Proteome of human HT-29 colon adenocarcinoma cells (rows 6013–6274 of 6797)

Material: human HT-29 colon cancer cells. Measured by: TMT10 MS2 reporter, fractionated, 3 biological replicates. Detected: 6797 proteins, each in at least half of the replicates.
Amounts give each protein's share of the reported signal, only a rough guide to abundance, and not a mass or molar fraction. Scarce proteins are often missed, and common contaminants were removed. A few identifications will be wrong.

TGFBI Transforming growth factor-beta-induced protein ig-h3: 14 ppm
PCGF2 Polycomb group RING finger protein 2: 14 ppm
NKAPD1 Uncharacterized protein NKAPD1: 14 ppm
MLF1 Myeloid leukemia factor 1: 14 ppm
MAML1 Mastermind-like protein 1: 14 ppm
MOSPD2 Motile sperm domain-containing protein 2: 14 ppm
ARMH3 Armadillo-like helical domain-containing protein 3: 14 ppm
PIGK GPI-anchor transamidase: 14 ppm
TAPT1 Transmembrane anterior posterior transformation protein 1 homolog: 14 ppm
NDEL1 Nuclear distribution protein nudE-like 1: 14 ppm
TUSC1 Tumor suppressor candidate gene 1 protein: 14 ppm
ABCD4 Lysosomal cobalamin transporter ABCD4: 14 ppm
NAA30 N-alpha-acetyltransferase 30: 13 ppm
TBP/TBPL2 TATA-box-binding protein: 13 ppm
TBC1D1 TBC1 domain family member 1: 13 ppm
DPH1 2-(3-amino-3-carboxypropyl)histidine synthase subunit 1: 13 ppm
FANCG Fanconi anemia group G protein: 13 ppm
PIAS1 E3 SUMO-protein ligase PIAS1: 13 ppm
PARP12 Protein mono-ADP-ribosyltransferase PARP12: 13 ppm
SLC25A4 ADP/ATP translocase 1: 13 ppm
STK11 Serine/threonine-protein kinase STK11: 13 ppm
CRYZL1 Quinone oxidoreductase-like protein 1: 13 ppm
FOXO3/FOXO6 Forkhead box protein O3: 13 ppm
MAPK1IP1L MAPK-interacting and spindle-stabilizing protein-like: 13 ppm
NOMO1 BOS complex subunit NOMO1: 13 ppm
CMTM6 CKLF-like MARVEL transmembrane domain-containing protein 6: 13 ppm
PIP5K1A Phosphatidylinositol 4-phosphate 5-kinase type-1 alpha: 13 ppm
MPP2 MAGUK p55 subfamily member 2: 13 ppm
SCAP Sterol regulatory element-binding protein cleavage-activating protein: 13 ppm
NKAP NF-kappa-B-activating protein: 13 ppm
CUTC Copper homeostasis protein cutC homolog: 13 ppm
ZNF865 Zinc finger protein 865: 13 ppm
BAK1 Bcl-2 homologous antagonist/killer: 13 ppm
VGLL4 Transcription cofactor vestigial-like protein 4: 13 ppm
TMEM87B Transmembrane protein 87B: 13 ppm
MTNAP1 Mitochondrial nucleoid-associated protein 1: 13 ppm
WDR7 WD repeat-containing protein 7: 13 ppm
NBEA Neurobeachin: 13 ppm
SLC38A5 Sodium-coupled neutral amino acid transporter 5: 13 ppm
MGRN1 E3 ubiquitin-protein ligase MGRN1: 13 ppm
STX2 Syntaxin-2: 13 ppm
MICOS10 MICOS complex subunit MIC10: 13 ppm
EPB41L4B Band 4.1-like protein 4B: 13 ppm
TGFB1I1 Transforming growth factor beta-1-induced transcript 1 protein: 13 ppm
YBEY Endoribonuclease YbeY: 13 ppm
EGFL7 Epidermal growth factor-like protein 7: 13 ppm
MCL1 Induced myeloid leukemia cell differentiation protein Mcl-1: 13 ppm
SNAPC5 snRNA-activating protein complex subunit 5: 13 ppm
ZNF507 Zinc finger protein 507: 13 ppm
SFXN4 Sideroflexin-4: 13 ppm
C11orf54 Ester hydrolase C11orf54: 13 ppm
TRIM36 E3 ubiquitin-protein ligase TRIM36: 13 ppm
DUSP3 Dual specificity protein phosphatase 3: 13 ppm
MRPS33 Small ribosomal subunit protein mS33: 13 ppm
RLIG1 RNA ligase 1: 13 ppm
LETMD1 LETM1 domain-containing protein 1: 13 ppm
HMGXB4 HMG domain-containing protein 4: 13 ppm
ATAD2B ATPase family AAA domain-containing protein 2B: 13 ppm
MRTFA Myocardin-related transcription factor A: 13 ppm
ZNF516 Zinc finger protein 516: 13 ppm
KAZN Kazrin: 13 ppm
TDP2 Tyrosyl-DNA phosphodiesterase 2: 13 ppm
SNX33 Sorting nexin-33: 13 ppm
TTC3 E3 ubiquitin-protein ligase TTC3: 13 ppm
PPP1R12B Protein phosphatase 1 regulatory subunit 12B: 12 ppm
ATP2B3 Plasma membrane calcium-transporting ATPase 3: 12 ppm
FGFR4 Fibroblast growth factor receptor 4: 12 ppm
ARHGAP10 Rho GTPase-activating protein 10: 12 ppm
ZCRB1 Zinc finger CCHC-type and RNA-binding motif-containing protein 1: 12 ppm
LENG9 Leukocyte receptor cluster member 9: 12 ppm
SMO Protein smoothened: 12 ppm
ZNF787 Zinc finger protein 787: 12 ppm
CNPY4 Protein canopy homolog 4: 12 ppm
ELOF1 Transcription elongation factor 1 homolog: 12 ppm
ANOS1 Anosmin-1: 12 ppm
CCDC92 Coiled-coil domain-containing protein 92: 12 ppm
ALKBH4 Alpha-ketoglutarate-dependent dioxygenase alkB homolog 4: 12 ppm
SLC9A1 Sodium/hydrogen exchanger 1: 12 ppm
MTM1 Myotubularin: 12 ppm
GSTZ1 Maleylacetoacetate isomerase: 12 ppm
SORBS3 Vinexin: 12 ppm
EBAG9 Receptor-binding cancer antigen expressed on SiSo cells: 12 ppm
ALG9 Alpha-1,2-mannosyltransferase ALG9: 12 ppm
NAT1 Arylamine N-acetyltransferase 1: 12 ppm
MRPL52 Large ribosomal subunit protein mL52: 12 ppm
RUNX2/RUNX3 Runt-related transcription factor 2: 12 ppm
UPF3A Regulator of nonsense transcripts 3A: 12 ppm
AFAP1 Actin filament-associated protein 1: 12 ppm
ECSIT Evolutionarily conserved signaling intermediate in Toll pathway, mitochondrial: 12 ppm
MTARC1 Mitochondrial amidoxime-reducing component 1: 12 ppm
PRPF40B Pre-mRNA-processing factor 40 homolog B: 12 ppm
JMJD4 2-oxoglutarate and iron-dependent oxygenase JMJD4: 12 ppm
APTX Aprataxin: 12 ppm
ZNF195 Zinc finger protein 195: 12 ppm
KSR1 Kinase suppressor of Ras 1: 12 ppm
SS18L1 Calcium-responsive transactivator: 12 ppm
DALRD3 DALR anticodon-binding domain-containing protein 3: 12 ppm
ZNF768 Zinc finger protein 768: 12 ppm
NCKAP5L Nck-associated protein 5-like: 12 ppm
POTEE/POTEF/POTEI/… POTE ankyrin domain family member E: 12 ppm
BLOC1S4 Biogenesis of lysosome-related organelles complex 1 subunit 4: 12 ppm
PHETA2 Sesquipedalian-2: 12 ppm
DOCK4 Dedicator of cytokinesis protein 4: 12 ppm
TUBGCP4 Gamma-tubulin complex component 4: 12 ppm
PI4K2B Phosphatidylinositol 4-kinase type 2-beta: 12 ppm
SCFD2 Sec1 family domain-containing protein 2: 12 ppm
GTPBP3 5-taurinomethyluridine-[tRNA] synthase subunit GTPB3, mitochondrial: 12 ppm
PTOV1 Prostate tumor-overexpressed gene 1 protein: 12 ppm
NUMBL Numb-like protein: 12 ppm
ZNF202 Zinc finger protein 202: 12 ppm
TRIM27 Zinc finger protein RFP: 12 ppm
WDR47 WD repeat-containing protein 47: 12 ppm
NDOR1 NADPH-dependent diflavin oxidoreductase 1: 12 ppm
ITPRIP Inositol 1,4,5-trisphosphate receptor-interacting protein: 12 ppm
ENTPD5 Nucleoside diphosphate phosphatase ENTPD5: 12 ppm
STK35 Serine/threonine-protein kinase 35: 12 ppm
ACTR3B Actin-related protein 3B: 12 ppm
DEPDC1 DEP domain-containing protein 1A: 12 ppm
ALG2 Alpha-1,3/1,6-mannosyltransferase ALG2: 12 ppm
MB21D2 Nucleotidyltransferase MB21D2: 12 ppm
RAB27A Ras-related protein Rab-27A: 11 ppm
MRPL32 Large ribosomal subunit protein bL32m: 11 ppm
BLOC1S2 Biogenesis of lysosome-related organelles complex 1 subunit 2: 11 ppm
MDP1 Magnesium-dependent phosphatase 1: 11 ppm
MTFP1 Mitochondrial fission process protein 1: 11 ppm
USP20 Ubiquitin carboxyl-terminal hydrolase 20: 11 ppm
SUPT3H Transcription initiation protein SPT3 homolog: 11 ppm
VPS8 Vacuolar protein sorting-associated protein 8 homolog: 11 ppm
DGAT1 Diacylglycerol O-acyltransferase 1: 11 ppm
SMIM26 Small integral membrane protein 26: 11 ppm
ERICH1 Glutamate-rich protein 1: 11 ppm
AHCYL2 Adenosylhomocysteinase 3: 11 ppm
LAMTOR3 Ragulator complex protein LAMTOR3: 11 ppm
DYSF Dysferlin: 11 ppm
SETD1B Histone-lysine N-methyltransferase SETD1B: 11 ppm
KIAA0930 Uncharacterized protein KIAA0930: 11 ppm
SLC27A1 Long-chain fatty acid transport protein 1: 11 ppm
EHHADH Peroxisomal bifunctional enzyme: 11 ppm
POLR1H DNA-directed RNA polymerase I subunit RPA12: 11 ppm
DHRS3 Short-chain dehydrogenase/reductase 3: 11 ppm
ANO8 Anoctamin-8: 11 ppm
INTS8 Integrator complex subunit 8: 11 ppm
DENND2B DENN domain-containing protein 2B: 11 ppm
ZBTB44 Zinc finger and BTB domain-containing protein 44: 11 ppm
ODF2 Outer dense fiber protein 2: 11 ppm
RUSC1 AP-4 complex accessory subunit RUSC1: 11 ppm
IPO13 Importin-13: 11 ppm
PASK PAS domain-containing serine/threonine-protein kinase: 11 ppm
FBXO7 F-box only protein 7: 11 ppm
EML1 Echinoderm microtubule-associated protein-like 1: 11 ppm
CTBS Di-N-acetylchitobiase: 11 ppm
STEAP3 Metalloreductase STEAP3: 11 ppm
MKRN2 E3 ubiquitin-protein ligase makorin-2: 11 ppm
TMEM65 Transmembrane protein 65: 11 ppm
RFWD3 E3 ubiquitin-protein ligase RFWD3: 11 ppm
LRRC14 Leucine-rich repeat-containing protein 14: 11 ppm
CADM1 Cell adhesion molecule 1: 11 ppm
MRPS24 Small ribosomal subunit protein uS3m: 11 ppm
CCDC152 Coiled-coil domain-containing protein 152: 11 ppm
CERK Ceramide kinase: 11 ppm
PMF1 Polyamine-modulated factor 1: 11 ppm
TOR1A Torsin-1A: 11 ppm
ZYG11B Protein zyg-11 homolog B: 11 ppm
MARCHF5 E3 ubiquitin-protein ligase MARCHF5: 11 ppm
TBC1D31 TBC1 domain family member 31: 11 ppm
EPC2 Enhancer of polycomb homolog 2: 11 ppm
ANKRD40 Ankyrin repeat domain-containing protein 40: 11 ppm
SLC26A6 Solute carrier family 26 member 6: 11 ppm
STARD4 StAR-related lipid transfer protein 4: 11 ppm
UBE2D1 Ubiquitin-conjugating enzyme E2 D1: 11 ppm
ACP6 Lysophosphatidic acid phosphatase type 6: 11 ppm
NTAQ1 Protein N-terminal glutamine amidohydrolase: 11 ppm
PATZ1 POZ-, AT hook-, and zinc finger-containing protein 1: 11 ppm
MOCOS Molybdenum cofactor sulfurase: 11 ppm
L3MBTL2 Lethal(3)malignant brain tumor-like protein 2: 11 ppm
LIAS Lipoyl synthase, mitochondrial: 11 ppm
RNF150/RNF130 RING finger protein 150: 11 ppm
GAB1 GRB2-associated-binding protein 1: 11 ppm
KIAA1191 Putative monooxygenase p33MONOX: 11 ppm
ATP6AP1 V-type proton ATPase subunit S1: 11 ppm
ZFPL1 Zinc finger protein-like 1: 11 ppm
COX7B Cytochrome c oxidase subunit 7B, mitochondrial: 11 ppm
FASTKD3 FAST kinase domain-containing protein 3, mitochondrial: 11 ppm
TMEM205 Transmembrane protein 205: 11 ppm
CRIM1 Cysteine-rich motor neuron 1 protein: 11 ppm
EI24 Etoposide-induced protein 2.4 homolog: 11 ppm
DHX32 Putative pre-mRNA-splicing factor ATP-dependent RNA helicase DHX32: 11 ppm
GPR108 Protein GPR108: 11 ppm
CNTNAP1 Contactin-associated protein 1: 10 ppm
CES2 Cocaine esterase: 10 ppm
TRAF3IP2 E3 ubiquitin ligase TRAF3IP2: 10 ppm
PRMT6 Protein arginine N-methyltransferase 6: 10 ppm
SOX9 Transcription factor SOX-9: 10 ppm
SEZ6L2 Seizure 6-like protein 2: 10 ppm
RAB2B Ras-related protein Rab-2B: 10 ppm
INTS5 Integrator complex subunit 5: 10 ppm
WDFY2 WD repeat and FYVE domain-containing protein 2: 10 ppm
RPP40 Ribonuclease P protein subunit p40: 10 ppm
NCBP2AS2 Protein NCBP2AS2: 10 ppm
VPS37C Vacuolar protein sorting-associated protein 37C: 10 ppm
APOO MICOS complex subunit MIC26: 10 ppm
GMEB1 Glucocorticoid modulatory element-binding protein 1: 10 ppm
ZFP1 Zinc finger protein 1 homolog: 10 ppm
ASB1 Ankyrin repeat and SOCS box protein 1: 10 ppm
PJA1 E3 ubiquitin-protein ligase Praja-1: 10 ppm
TAB3 TGF-beta-activated kinase 1 and MAP3K7-binding protein 3: 10 ppm
AKAP10 A-kinase anchor protein 10, mitochondrial: 10 ppm
B4GALT7 Beta-1,4-galactosyltransferase 7: 10 ppm
ATXN7L3B Ataxin-7-like protein 3B: 10 ppm
TYSND1 Peroxisomal leader peptide-processing protease: 10 ppm
PLCB4 1-phosphatidylinositol 4,5-bisphosphate phosphodiesterase beta-4: 10 ppm
C18orf21 UPF0711 protein C18orf21: 10 ppm
NDRG2 Protein NDRG2: 10 ppm
MLLT10 Protein AF-10: 10 ppm
SKP2 S-phase kinase-associated protein 2: 10 ppm
EMSY BRCA2-interacting transcriptional repressor EMSY: 10 ppm
ZBTB48 Zinc finger and BTB domain-containing protein 48: 10 ppm
ZXDC Zinc finger protein ZXDC: 10 ppm
ACBD7 Acyl-CoA-binding domain-containing protein 7: 10 ppm
KLHL42 Kelch-like protein 42: 10 ppm
MFSD10 Major facilitator superfamily domain-containing protein 10: 10 ppm
RP9 Retinitis pigmentosa 9 protein: 9.9 ppm
SUPT20H Transcription factor SPT20 homolog: 9.9 ppm
OGFOD2 2-oxoglutarate and iron-dependent oxygenase domain-containing protein 2: 9.9 ppm
RAB43 Ras-related protein Rab-43: 9.8 ppm
FLVCR1 Choline/ethanolamine transporter FLVCR1: 9.8 ppm
MAPK7 Mitogen-activated protein kinase 7: 9.8 ppm
MBLAC2 Acyl-coenzyme A thioesterase MBLAC2: 9.8 ppm
ACSS3 Acyl-CoA synthetase short-chain family member 3, mitochondrial: 9.8 ppm
VPS37A Vacuolar protein sorting-associated protein 37A: 9.8 ppm
CCDC85C Coiled-coil domain-containing protein 85C: 9.8 ppm
ADGRA3 Adhesion G protein-coupled receptor A3: 9.8 ppm
UQCR10 Cytochrome b-c1 complex subunit 9: 9.7 ppm
SLC5A3 Sodium/myo-inositol cotransporter: 9.7 ppm
RUNDC1 RUN domain-containing protein 1: 9.7 ppm
SMYD4 Protein-lysine N-methyltransferase SMYD4: 9.7 ppm
AKAP7 A-kinase anchor protein 7 isoform gamma: 9.7 ppm
ZNF608 Zinc finger protein 608: 9.7 ppm
GTF3C6 General transcription factor 3C polypeptide 6: 9.7 ppm
RAPGEF2 Rap guanine nucleotide exchange factor 2: 9.7 ppm
KLHL11 Kelch-like protein 11: 9.6 ppm
TMEM165 Putative divalent cation/proton antiporter TMEM165: 9.6 ppm
RBL1 Retinoblastoma-like protein 1: 9.6 ppm
KCT2 Keratinocyte-associated transmembrane protein 2: 9.6 ppm
INIP SOSS complex subunit C: 9.6 ppm
FKBP14 Peptidyl-prolyl cis-trans isomerase FKBP14: 9.6 ppm
SNURF SNRPN upstream reading frame protein: 9.6 ppm
GFOD2 Glucose-fructose oxidoreductase domain-containing protein 2: 9.5 ppm
ATP5MJ ATP synthase F(0) complex subunit j, mitochondrial: 9.5 ppm
ZNF593 Zinc finger protein 593: 9.5 ppm
BORA Protein aurora borealis: 9.5 ppm
WDCP WD repeat and coiled-coil-containing protein: 9.5 ppm
SSX2IP Afadin- and alpha-actinin-binding protein: 9.5 ppm
MAN2A2 Alpha-mannosidase 2x: 9.4 ppm
ID3 DNA-binding protein inhibitor ID-3: 9.4 ppm
TENM3 Teneurin-3: 9.4 ppm
TMCO6 Transmembrane and coiled-coil domain-containing protein 6: 9.4 ppm
ZCCHC4 rRNA N(6)-adenosine-methyltransferase ZCCHC4: 9.4 ppm
MGST3 Glutathione S-transferase 3, mitochondrial: 9.4 ppm
RMND1 Required for meiotic nuclear division protein 1 homolog: 9.4 ppm
P3H4 Endoplasmic reticulum protein SC65: 9.4 ppm
DNAJB2 DnaJ homolog subfamily B member 2: 9.3 ppm